Bos taurus GLYCAM1 – Glycosylation-dependent cell adhesion molecule 1 [P80195]

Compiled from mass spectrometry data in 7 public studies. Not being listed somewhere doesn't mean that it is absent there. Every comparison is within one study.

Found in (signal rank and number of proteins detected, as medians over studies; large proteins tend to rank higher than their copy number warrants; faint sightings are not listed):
- kefir (microbial community with Bos taurus)	#7 of 390 (1 study)
- yogurt (microbial community with Bos taurus)	#10 of 580 (1 study)
- sour cream (microbial community with Bos taurus)	#9 of 400 (1 study)
- cottage cheese (microbial community with Bos taurus)	#13 of 700 (1 study)
- milk	#11 of 400 (3 studies, 7 to 38)
- Brie cheese (microbial community with Bos taurus)	#21 of 1400 (1 study)
- milk (Bos mutus with Bos taurus)	#24 of 410 (1 study)
- milk somatic cells	#150 of 1500 (1 study)
- sperm	#1000 of 1700 (1 study)

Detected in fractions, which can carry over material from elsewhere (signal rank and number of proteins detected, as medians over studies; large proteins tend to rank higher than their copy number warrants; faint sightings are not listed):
- milk, extracellular vesicles	#10 of 500 (2 studies, 4 to 15)
- infant formula, extracellular vesicles	#42 of 480 (1 study)